## PF0670 RNase L inhibitor in Pyrococcus furiosus

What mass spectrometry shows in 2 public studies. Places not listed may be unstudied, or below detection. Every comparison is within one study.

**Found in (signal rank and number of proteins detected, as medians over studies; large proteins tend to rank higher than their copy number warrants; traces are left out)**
* cultured cells	no. 310 of 780 (2 studies, 270 to 350)

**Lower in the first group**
* Pyrococcus furiosus DSM 3638 cells | severe heat shock (2 h) vs control | 1.6× (n=2)
* Pyrococcus furiosus DSM 3638 cells | severe heat shock (3 h) vs control | 1.5× (n=2)